Title: yqeI, Probable RNA-binding protein YqeI in Bacillus subtilis

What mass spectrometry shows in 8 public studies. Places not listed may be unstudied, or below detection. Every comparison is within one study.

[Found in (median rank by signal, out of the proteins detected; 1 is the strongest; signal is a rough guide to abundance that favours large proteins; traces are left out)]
cultured cells [rank 360 of 1700 (5 studies, 170 to 670)]
spores and germinating cells [rank 350 of 1500 (1 study)]
spores [rank 340 of 1300 (1 study)]
pellicle biofilm [rank 990 of 2500 (1 study)]

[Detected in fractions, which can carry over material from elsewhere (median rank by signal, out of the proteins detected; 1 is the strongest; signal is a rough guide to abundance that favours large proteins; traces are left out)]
cultured cells, soluble fraction [rank 240 of 1700 (1 study)]

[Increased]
3% ethanol (60 min) vs untreated, in rsbRA/rsbS stop-codon strain — Bacillus subtilis PY79 cells with stop codons in rsbRA and rsbS and deletion of other stressosome components — 1.6-fold (n=3)

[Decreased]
60 min at 54 °C vs before heat shock, ymcA deletion — Bacillus subtilis cultures grown in LB medium at 37 °C — 1.9-fold (n=3)
transition phase vs late exponential phase, wild type — Bacillus subtilis 168 cells grown in LB — 1.9-fold (n=4)
20 h vs 8 h of biofilm growth — pellicle biofilm of Bacillus subtilis NCIB 3610 — 3.4-fold (n=3)
32 h vs 8 h of biofilm growth — pellicle biofilm of Bacillus subtilis NCIB 3610 — 2.5-fold (n=3)